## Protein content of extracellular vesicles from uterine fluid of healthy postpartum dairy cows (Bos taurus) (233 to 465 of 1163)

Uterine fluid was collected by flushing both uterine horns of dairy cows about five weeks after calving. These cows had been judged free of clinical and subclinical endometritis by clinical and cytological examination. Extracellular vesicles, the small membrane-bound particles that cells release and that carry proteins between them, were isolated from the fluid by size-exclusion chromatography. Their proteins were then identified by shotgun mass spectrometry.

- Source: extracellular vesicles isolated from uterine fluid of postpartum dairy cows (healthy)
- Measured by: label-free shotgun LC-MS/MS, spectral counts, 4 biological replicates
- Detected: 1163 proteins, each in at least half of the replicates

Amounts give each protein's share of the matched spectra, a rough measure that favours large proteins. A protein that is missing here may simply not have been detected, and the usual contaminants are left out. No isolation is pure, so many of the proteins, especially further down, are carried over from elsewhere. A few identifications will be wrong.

| rank | symbol | name | abundance (%) | seen in | usual location |
| --- | --- | --- | --- | --- | --- |
| 233 | PFKL/PFKM | ATP-dependent 6-phosphofructokinase, liver type | 0.091 | 4/4 | cytoplasm |
| 234 | RPL15 | Large ribosomal subunit protein eL15 | 0.09 | 4/4 | cytoplasm |
| 235 | COPG1 | Coatomer subunit gamma-1 | 0.09 | 4/4 | cytoplasm and cytosol |
| 236 | TUBB2B | Tubulin beta-2B chain | 0.09 | 4/4 | cytoplasm and cytoskeleton |
| 237 | RPL29 | Large ribosomal subunit protein eL29 | 0.09 | 4/4 | cytoplasm |
| 238 | MATN4 | Matrilin 4 | 0.089 | 4/4 |  |
| 239 | TGM2 | Protein-glutamine gamma-glutamyltransferase 2 | 0.089 | 4/4 | cytoplasm and cytosol |
| 240 | RPL11 | Large ribosomal subunit protein uL5 | 0.087 | 4/4 | nucleus and nucleolus |
| 241 | HNRNPH1 | Heteroous nuclear ribonucleoprotein H1 | 0.087 | 4/4 |  |
| 242 | AP2B1 | AP-2 complex subunit beta | 0.086 | 4/4 | cell membrane and membrane |
| 243 | PSAT1 | Phosphoserine aminotransferase | 0.086 | 4/4 |  |
| 244 | ENPP1 | Ectonucleotide pyrophosphatase/phosphodiesterase 1 | 0.086 | 4/4 |  |
| 245 | COPB1 | Coatomer subunit beta | 0.086 | 4/4 | cytoplasm and cytosol |
| 246 | SLC34A2 | Sodium-dependent phosphate transport protein 2B | 0.085 | 4/4 | apical cell membrane |
| 247 | STXBP2 | Syntaxin binding protein 2 | 0.085 | 4/4 |  |
| 248 | STK24 | Serine/threonine-protein kinase 24 | 0.085 | 4/4 |  |
| 249 | UACA | Uveal autoantigen with coiled-coil domains and ankyrin repeats protein | 0.084 | 4/4 | nucleus and cytoplasm |
| 250 | CLTB | Clathrin light chain B | 0.084 | 4/4 | cytoplasmic vesicle membrane and membrane |
| 251 | DDX4 | Probable ATP-dependent RNA helicase DDX4 | 0.084 | 4/4 | cytoplasm and perinuclear region |
| 252 | CCT3 | T-complex protein 1 subunit gamma | 0.084 | 4/4 | cytoplasm |
| 253 | RPL35 | Large ribosomal subunit protein uL29 | 0.083 | 4/4 | cytoplasm |
| 254 | CAPN1 | Calpain-1 catalytic subunit | 0.083 | 4/4 | cytoplasm and cell membrane |
| 255 | GPHN | Gephyrin | 0.083 | 4/4 |  |
| 256 | ELP1 | Elongator complex protein 1 | 0.083 | 3/4 |  |
| 257 | S100A9 | Protein S100-A9 | 0.082 | 4/4 | secreted and cytoplasm |
| 258 | p97bcnt2 | Bucentaur-2 | 0.082 | 4/4 |  |
| 259 | RPL31 | Large ribosomal subunit protein eL31 | 0.081 | 4/4 | cytoplasm |
| 260 | VAT1 | Vesicle amine transport 1 | 0.081 | 4/4 |  |
| 261 | TUBA4A | Tubulin alpha-4A chain | 0.081 | 4/4 | cytoplasm and cytoskeleton |
| 262 | LGALS3 | Galectin | 0.081 | 4/4 |  |
| 263 | TAGLN3/TAGLN2 | Transgelin-3 | 0.08 | 4/4 |  |
| 264 | RPS26 | Small ribosomal subunit protein eS26 | 0.08 | 4/4 | cytoplasm and cytosol |
| 265 | HBA | Hemoglobin subunit alpha | 0.08 | 4/4 |  |
| 266 | SMPDL3B | Acid sphingomyelinase-like phosphodiesterase | 0.079 | 4/4 |  |
| 267 | CDC42 | Cell division control protein 42 homolog | 0.078 | 4/4 | cell membrane and midbody |
| 268 | HNRNPAB | Heterogeneous nuclear ribonucleoprotein A/B | 0.078 | 4/4 |  |
| 269 | FASN | Fatty acid synthase | 0.078 | 3/4 | cytoplasm and melanosome |
| 270 | ITGB1 | Integrin beta-1 | 0.077 | 4/4 | cell membrane and cell projection |
| 271 | PRDX5 | Peroxiredoxin-5, mitochondrial | 0.077 | 4/4 | mitochondrion and cytoplasm |
| 272 | RPL13A | Large ribosomal subunit protein uL13 | 0.076 | 4/4 | cytoplasm |
| 273 | A0A3Q1LUE9 | Ig-like domain-containing protein | 0.075 | 4/4 |  |
| 274 | S100A10 | Protein S100-A10 | 0.075 | 4/4 |  |
| 275 | YWHAQ | 14-3-3 protein theta | 0.075 | 4/4 | cytoplasm |
| 276 | F5 | Coagulation factor V | 0.075 | 4/4 | secreted |
| 277 | RUVBL2 | RuvB-like 2 | 0.074 | 4/4 | nucleus and nucleoplasm |
| 278 | ARRDC1 | Arrestin domain containing 1 | 0.074 | 3/4 |  |
| 279 | SLC44A4 | Choline transporter-like protein 4 | 0.073 | 4/4 | membrane and apical cell membrane |
| 280 | RPN1 | Dolichyl-diphosphooligosaccharide--protein glycosyltransferase subunit 1 | 0.073 | 4/4 |  |
| 281 | ALDOA | Fructose-bisphosphate aldolase | 0.072 | 4/4 |  |
| 282 | CKB/CKM | Creatine kinase B-type | 0.072 | 4/4 | cytoplasm and cytosol |
| 283 | ITGA6 | Integrin alpha-6 | 0.072 | 4/4 |  |
| 284 | RPS9 | Small ribosomal subunit protein uS4 | 0.072 | 4/4 | cytoplasm and nucleus |
| 285 | DHX9 | ATP-dependent RNA helicase A | 0.072 | 4/4 | nucleus and nucleoplasm |
| 286 | ITGB4 | Integrin beta | 0.071 | 3/4 |  |
| 287 | CACNA2D1 | Calcium voltage-gated channel auxiliary subunit alpha2delta 1 | 0.071 | 4/4 |  |
| 288 | LAMP2 | Lysosome-associated membrane glycoprotein 2 | 0.071 | 4/4 |  |
| 289 | TCP1 | T-complex protein 1 subunit alpha | 0.071 | 4/4 | cytoplasm and cytosol |
| 290 | EIF2S2 | Eukaryotic translation initiation factor 2 subunit 2 | 0.071 | 3/4 | cytoplasm and cytosol |
| 291 | SRP72 | Signal recognition particle subunit SRP72 | 0.071 | 4/4 |  |
| 292 | RASA4B | Ras GTPase-activating protein 4B | 0.07 | 4/4 |  |
| 293 | RNH1 | Ribonuclease inhibitor | 0.07 | 4/4 |  |
| 294 | ANXA7 | Annexin A7 | 0.07 | 4/4 |  |
| 295 | AP2A2 | AP-2 complex subunit alpha-2 | 0.07 | 4/4 | cell membrane and membrane |
| 296 | LDHA | L-lactate dehydrogenase A chain | 0.07 | 4/4 | cytoplasm |
| 297 | RAC1 | Ras-related C3 botulinum toxin substrate 1 | 0.07 | 4/4 | cell membrane and melanosome |
| 298 | HNRNPR | Heteroous nuclear ribonucleoprotein R | 0.069 | 3/4 |  |
| 299 | CALR | Calreticulin | 0.069 | 4/4 | endoplasmic reticulum and cytoplasm |
| 300 | PSMA6 | Proteasome subunit alpha type-6 | 0.069 | 4/4 | cytoplasm and nucleus |
| 301 | DDAH2 | Putative hydrolase DDAH2 | 0.067 | 4/4 | cytoplasm and mitochondrion |
| 302 | RPL35A | Large ribosomal subunit protein eL33 | 0.067 | 4/4 | cytoplasm |
| 303 | DPYSL3 | Dihydropyrimidinase like 3 | 0.067 | 4/4 |  |
| 304 | QSOX1 | Sulfhydryl oxidase | 0.067 | 4/4 |  |
| 305 | CATHL1 | Cathelicidin-1 | 0.067 | 4/4 | secreted |
| 306 | TOP1 | DNA topoisomerase I | 0.067 | 3/4 |  |
| 307 | ATP1B1 | Sodium/potassium-transporting ATPase subunit beta | 0.067 | 4/4 |  |
| 308 | RPLP2 | Large ribosomal subunit protein P2 | 0.066 | 3/4 |  |
| 309 | ACTR3 | Actin-related protein 3 | 0.066 | 4/4 | cytoplasm and cytoskeleton |
| 310 | PSMA1 | Proteasome subunit alpha type-1 | 0.066 | 4/4 | cytoplasm and nucleus |
| 311 | HNRNPM | Heterogeneous nuclear ribonucleoprotein M | 0.066 | 3/4 |  |
| 312 | ARHGAP27 | ARHGAP27 protein | 0.066 | 4/4 |  |
| 313 | WDR1 | WD repeat-containing protein 1 | 0.066 | 4/4 |  |
| 314 | PSMC5 | 26S proteasome regulatory subunit 8 | 0.066 | 3/4 | cytoplasm and nucleus |
| 315 | PYCR3 | Pyrroline-5-carboxylate reductase 3 | 0.065 | 4/4 | cytoplasm |
| 316 | RPS19 | Small ribosomal subunit protein eS19 | 0.065 | 4/4 | cytoplasm and nucleus |
| 317 | APOB | Apolipoprotein B | 0.065 | 3/4 |  |
| 318 | YWHAE | 14-3-3 protein epsilon | 0.065 | 4/4 | nucleus and cytoplasm |
| 319 | ANXA8 | Annexin A8 | 0.065 | 4/4 |  |
| 320 | LDHB | L-lactate dehydrogenase B chain | 0.065 | 4/4 | cytoplasm and mitochondrion |
| 321 | CYFIP1 | Cytoplasmic FMR1-interacting protein 1 | 0.065 | 3/4 | cytoplasm and perinuclear region |
| 322 | A0A3Q1MGL5 | Scavenger receptor cysteine-rich domain-containing protein DMBT1 | 0.064 | 4/4 |  |
| 323 | QARS1 | Glutamine--tRNA ligase | 0.064 | 4/4 | cytoplasm and cytosol |
| 324 | EML4 | EMAP like 4 | 0.064 | 4/4 |  |
| 325 | GGT1 | Glutathione hydrolase | 0.064 | 4/4 |  |
| 326 | RPS17 | Small ribosomal subunit protein eS17 | 0.064 | 3/4 | cytoplasm and nucleus |
| 327 | IDH1 | Isocitrate dehydrogenase [NADP] cytoplasmic | 0.063 | 4/4 | cytoplasm and cytosol |
| 328 | CCT7 | T-complex protein 1 subunit eta | 0.063 | 4/4 | cytoplasm |
| 329 | FYN | Tyrosine-protein kinase Fyn | 0.063 | 4/4 | cytoplasm and nucleus |
| 330 | CAPZB | F-actin-capping protein subunit beta | 0.063 | 4/4 | cytoplasm and cytoskeleton |
| 331 | UBR4 | Ubiquitin protein ligase E3 component n-recognin 4 | 0.062 | 4/4 |  |
| 332 | STXBP1 | Syntaxin-binding protein 1 | 0.062 | 4/4 | cytoplasm and cytosol |
| 333 | SLC1A1 | Excitatory amino acid transporter 3 | 0.062 | 4/4 | cell membrane and apical cell membrane |
| 334 | SERPINE2 | Serine protease inhibitor clade E member 2 | 0.061 | 3/4 |  |
| 335 | ERGIC1 | Endoplasmic reticulum-Golgi intermediate compartment protein | 0.061 | 4/4 |  |
| 336 | PPP1CA | Serine/threonine-protein phosphatase PP1-alpha catalytic subunit | 0.061 | 4/4 | cytoplasm and nucleus |
| 337 | GPRC5C | G-protein coupled receptor family C group 5 member C | 0.061 | 4/4 | cell membrane |
| 338 | HDLBP | Vigilin | 0.061 | 4/4 |  |
| 339 | ILF2 | Interleukin enhancer binding factor 2 | 0.06 | 4/4 |  |
| 340 | DYNC1I2 | Cytoplasmic dynein 1 intermediate chain 2 | 0.06 | 4/4 | cytoplasm and cytoskeleton |
| 341 | ACE | Angiotensin-converting enzyme | 0.06 | 4/4 | cell membrane and cytoplasm |
| 342 | RBM46 | Probable RNA-binding protein 46 | 0.06 | 3/4 |  |
| 343 | TRIM28 | Tripartite motif containing 28 | 0.06 | 3/4 |  |
| 344 | STC1 | Stanniocalcin-1 | 0.059 | 3/4 | secreted |
| 345 | KIF5C | Kinesin-like protein | 0.059 | 4/4 |  |
| 346 | RPL36A | Large ribosomal subunit protein eL42 | 0.058 | 4/4 | cytoplasm |
| 347 | RAB7A | Ras-related protein Rab-7a | 0.058 | 4/4 | cytoplasmic vesicle and phagosome membrane |
| 348 | AHCY | Adenosylhomocysteinase | 0.058 | 4/4 | cytoplasm and melanosome |
| 349 | MOV10 | Putative helicase MOV-10 | 0.058 | 4/4 | cytoplasm and p-body |
| 350 | RPS20 | Small ribosomal subunit protein uS10 | 0.057 | 3/4 | cytoplasm |
| 351 | PFN1 | Profilin-1 | 0.057 | 4/4 | cytoplasm and cytoskeleton |
| 352 | AIMP1 | Aminoacyl tRNA synthetase complex interacting multifunctional protein 1 | 0.057 | 3/4 |  |
| 353 | HSPA4L | Heat shock protein family A (Hsp70) member 4 like | 0.057 | 4/4 |  |
| 354 | HNRNPD | Heterogeneous nuclear ribonucleoprotein D0 | 0.056 | 3/4 |  |
| 355 | LASP1 | LIM and SH3 domain protein 1 | 0.056 | 4/4 | cytoplasm and cell cortex |
| 356 | CALM | Calmodulin | 0.056 | 4/4 | cytoplasm and cytoskeleton |
| 357 | SERPIND1 | Serpin family D member 1 | 0.056 | 4/4 |  |
| 358 | CLTA | Clathrin light chain A | 0.056 | 3/4 | cytoplasmic vesicle membrane and membrane |
| 359 | A0A3Q1M4L6 |  | 0.055 | 4/4 |  |
| 360 | ANXA5 | Annexin | 0.055 | 4/4 |  |
| 361 | CAP1 | Adenylyl cyclase-associated protein 1 | 0.055 | 4/4 | cell membrane |
| 362 | B2M | Beta-2-microglobulin | 0.055 | 4/4 | secreted |
| 363 | SERPINA5 | Plasma serine protease inhibitor | 0.055 | 3/4 | secreted and extracellular space |
| 364 | JUP | Junction plakoglobin | 0.055 | 4/4 | cell junction and adherens junction |
| 365 | MYO6 | Unconventional myosin-VI | 0.055 | 4/4 | Golgi and nucleus |
| 366 | LTA4H | Leukotriene A-4 hydrolase | 0.055 | 4/4 | cytoplasm |
| 367 | LOC781499 | Heterogeneous nuclear ribonucleoprotein A3 | 0.055 | 4/4 |  |
| 368 | MYO1A | Unconventional myosin-Ia | 0.055 | 3/4 |  |
| 369 | FBLN1 | Fibulin 1 | 0.055 | 4/4 |  |
| 370 | MACF1 | Microtubule actin crosslinking factor 1 | 0.055 | 2/4 |  |
| 371 | GNAS | Guanine nucleotide-binding protein G(s) subunit alpha isoforms short | 0.054 | 4/4 | cell membrane |
| 372 | DCTN1 | Dynactin subunit 1 | 0.054 | 3/4 |  |
| 373 | A0A3Q1LKK3 |  | 0.054 | 3/4 |  |
| 374 | GYS1 | Glycogen [starch] synthase, muscle | 0.054 | 4/4 |  |
| 375 | LLGL2 | LLGL scribble cell polarity complex component 2 | 0.054 | 3/4 |  |
| 376 | EPS8L2 | Epidermal growth factor receptor kinase substrate 8-like protein 2 | 0.054 | 4/4 |  |
| 377 | SERPINA1 | Alpha-1-antiproteinase | 0.054 | 4/4 | secreted |
| 378 | GNA11 | Guanine nucleotide-binding protein subunit alpha-11 | 0.052 | 4/4 | cell membrane and cytoplasm |
| 379 | KRT8 | Keratin, type II cytoskeletal 8 | 0.052 | 4/4 | cytoplasm and nucleus |
| 380 | SRSF3 | Serine/arginine-rich splicing factor 3 | 0.052 | 4/4 | nucleus and cytoplasm |
| 381 | RPS5 | Small ribosomal subunit protein uS7 | 0.052 | 3/4 | cytoplasm and nucleus |
| 382 | IARS1 | Isoleucine--tRNA ligase | 0.052 | 2/4 |  |
| 383 | RPL9 | Large ribosomal subunit protein uL6 | 0.052 | 4/4 | cytoplasm |
| 384 | SNAP23 | Synaptosome associated protein 23 | 0.051 | 3/4 |  |
| 385 | M-SAA3.2 | Serum amyloid A protein | 0.051 | 4/4 |  |
| 386 | CCDC186 | Coiled-coil domain containing 186 | 0.051 | 4/4 |  |
| 387 | GM2A | GM2 ganglioside activator | 0.05 | 4/4 |  |
| 388 | RCC2 | RCC2 protein | 0.05 | 4/4 |  |
| 389 | P13753 | BOLA class I histocompatibility antigen, alpha chain BL3-7 | 0.05 | 4/4 | membrane |
| 390 | MDH1 | Malate dehydrogenase, cytoplasmic | 0.05 | 4/4 | cytoplasm and cytosol |
| 391 | G6PD | Glucose-6-phosphate 1-dehydrogenase | 0.05 | 4/4 |  |
| 392 | LIN7C/LIN7B | Protein lin-7 homolog C | 0.05 | 3/4 | cell membrane and basolateral cell membrane |
| 393 | DYNC1LI2 | Dynein light intermediate chain | 0.05 | 4/4 |  |
| 394 | CANX | Calnexin | 0.05 | 4/4 |  |
| 395 | S100A4 | Protein S100-A4 | 0.05 | 4/4 | secreted and nucleus |
| 396 | UPF1 | UPF1 RNA helicase and ATPase | 0.05 | 4/4 |  |
| 397 | CAPZA1 | F-actin-capping protein subunit alpha-1 | 0.05 | 4/4 | cytoplasm and cytoskeleton |
| 398 | SLK | Non-specific serine/threonine protein kinase | 0.049 | 4/4 |  |
| 399 | AP2M1 | AP-2 complex subunit mu | 0.049 | 4/4 | cell membrane and membrane |
| 400 | SRPK2 | SRSF protein kinase 2 | 0.049 | 3/4 |  |
| 401 | RPS13 | Small ribosomal subunit protein uS15 | 0.049 | 2/4 | cytoplasm and nucleus |
| 402 | IQGAP2 | IQ motif containing GTPase activating protein 2 | 0.049 | 3/4 |  |
| 403 | EHD4 | EH domain containing 4 | 0.049 | 3/4 |  |
| 404 | EIF5A | Eukaryotic translation initiation factor 5A-1 | 0.049 | 4/4 | cytoplasm and nucleus |
| 405 | PTPRJ | Peptidylprolyl isomerase | 0.049 | 4/4 |  |
| 406 | CD55 | CD55 molecule | 0.048 | 3/4 |  |
| 407 | PLSCR2 | Phospholipid scramblase 2 | 0.048 | 4/4 | membrane |
| 408 | GLIPR2 | GLI pathosis related 2 | 0.047 | 4/4 |  |
| 409 | DYNC1LI1 | Dynein light intermediate chain | 0.047 | 3/4 |  |
| 410 | PARP1 | Poly [ADP-ribose] polymerase 1 | 0.047 | 4/4 | chromosome and nucleus |
| 411 | PTGFRN | Prostaglandin F2 receptor inhibitor | 0.047 | 3/4 |  |
| 412 | PSMA3 | Proteasome subunit alpha type-3 | 0.046 | 3/4 | cytoplasm and nucleus |
| 413 | SEPTIN2 | Septin-2 | 0.046 | 4/4 | cytoplasm and cytoskeleton |
| 414 | RPS25 | Small ribosomal subunit protein eS25 | 0.046 | 4/4 | cytoplasm |
| 415 | RALB | Small monomeric GTPase | 0.046 | 4/4 |  |
| 416 | KNG1 | Kininogen-1 | 0.046 | 4/4 |  |
| 417 | NIBAN2 | Niban apoptosis regulator 2 | 0.046 | 4/4 |  |
| 418 | RHOJ | RHOJ protein | 0.046 | 4/4 |  |
| 419 | YWHAG | 14-3-3 protein gamma | 0.046 | 4/4 | cytoplasm and cytosol |
| 420 | ARHGDIA | Rho GDP-dissociation inhibitor 1 | 0.045 | 4/4 | cytoplasm |
| 421 | PEBP1 | Phosphatidylethanolamine-binding protein 1 | 0.045 | 4/4 | cytoplasm |
| 422 | LCN2 | Lipocalin 2 | 0.045 | 4/4 |  |
| 423 | PARK7 | Parkinson disease protein 7 homolog | 0.045 | 4/4 | cell membrane and cytoplasm |
| 424 | APOC3 | Apolipoprotein C-III | 0.045 | 3/4 | secreted |
| 425 | SRSF10 | Serine/arginine-rich splicing factor 10 | 0.045 | 3/4 |  |
| 426 | CCT6A/CCT6B | T-complex protein 1 subunit zeta | 0.045 | 3/4 | cytoplasm |
| 427 | RAB11A/RAB11B | Ras-related protein Rab-11A | 0.045 | 4/4 | cell membrane and endosome membrane |
| 428 | NARS | Asparagine--tRNA ligase, cytoplasmic | 0.045 | 4/4 | cytoplasm |
| 429 | STAU1 | Staufen double-stranded RNA binding protein 1 | 0.045 | 3/4 |  |
| 430 | RALYL | RNA-binding Raly-like protein | 0.045 | 4/4 |  |
| 431 | PSMC6 | 26S proteasome regulatory subunit 10B | 0.044 | 3/4 | cytoplasm and nucleus |
| 432 | PSMC3 | Proteasome 26S subunit, ATPase 3 | 0.044 | 3/4 |  |
| 433 | CP | ferroxidase | 0.044 | 4/4 |  |
| 434 | SEC13 | Protein SEC13 homolog | 0.044 | 3/4 | cytoplasmic vesicle and copii-coated vesicle membrane |
| 435 | PPL | Periplakin | 0.044 | 3/4 |  |
| 436 | LARS1 | Leucine--tRNA ligase | 0.044 | 2/4 |  |
| 437 | NPM1 | Nucleophosmin | 0.044 | 2/4 | nucleus and nucleolus |
| 438 | SELENBP1 | Methanethiol oxidase | 0.043 | 4/4 | nucleus and cytoplasm |
| 439 | LMAN2 | LMAN2 protein | 0.043 | 4/4 |  |
| 440 | ARCN1 | Coatomer subunit delta | 0.043 | 4/4 | cytoplasm and Golgi |
| 441 | WFDC2 | WAP four-disulfide core domain protein 2 | 0.043 | 4/4 |  |
| 442 | LYN | Tyrosine-protein kinase | 0.042 | 4/4 |  |
| 443 | MTHFD1 | C-1-tetrahydrofolate synthase, cytoplasmic | 0.042 | 4/4 |  |
| 444 | PSMC2 | 26S proteasome regulatory subunit 7 | 0.042 | 4/4 | cytoplasm and nucleus |
| 445 | RPS7 | Small ribosomal subunit protein eS7 | 0.041 | 3/4 | cytoplasm and cytoskeleton |
| 446 | VDAC2 | Non-selective voltage-gated ion channel VDAC2 | 0.041 | 4/4 | mitochondrion and membrane |
| 447 | SPON1 | Spondin-1 | 0.041 | 3/4 | secreted and extracellular space |
| 448 | SERBP1 | SERPINE1 mRNA binding protein 1 | 0.041 | 3/4 |  |
| 449 | RAB27B | Ras-related protein Rab-27B | 0.041 | 4/4 | membrane and late endosome |
| 450 | PCBP2 | Poly(rC) binding protein 2 | 0.041 | 4/4 |  |
| 451 | ACTR1A | Actin related protein 1B | 0.041 | 3/4 |  |
| 452 | RPL38 | Large ribosomal subunit protein eL38 | 0.041 | 4/4 | cytoplasm |
| 453 | CCT2 | T-complex protein 1 subunit beta | 0.04 | 4/4 | cytoplasm |
| 454 | FAU | Small ribosomal subunit protein eS30 | 0.04 | 4/4 |  |
| 455 | RAB5C | Ras-related protein Rab-5C | 0.039 | 4/4 | cell membrane and early endosome membrane |
| 456 | HNRNPF | Heterogeneous nuclear ribonucleoprotein F | 0.039 | 3/4 | nucleus and nucleoplasm |
| 457 | RPLP1 | Large ribosomal subunit protein P1 | 0.039 | 4/4 |  |
| 458 | GANAB | Glucosidase II alpha subunit | 0.039 | 4/4 |  |
| 459 | ANXA3 | Annexin A3 | 0.039 | 4/4 |  |
| 460 | PSMA2 | Proteasome subunit alpha type-2 | 0.039 | 3/4 | cytoplasm and nucleus |
| 461 | CD14 | Monocyte differentiation antigen CD14 | 0.039 | 4/4 | cell membrane and secreted |
| 462 | CCT8 | T-complex protein 1 subunit theta | 0.039 | 3/4 | cytoplasm and cytoskeleton |
| 463 | AP2A1 | AP-2 complex subunit alpha | 0.039 | 4/4 |  |
| 464 | EIF4G1 | Eukaryotic translation initiation factor 4 gamma 1 | 0.039 | 3/4 |  |
| 465 | SEC23B | Protein transport protein Sec23B | 0.039 | 4/4 | cytoplasmic vesicle and copii-coated vesicle membrane |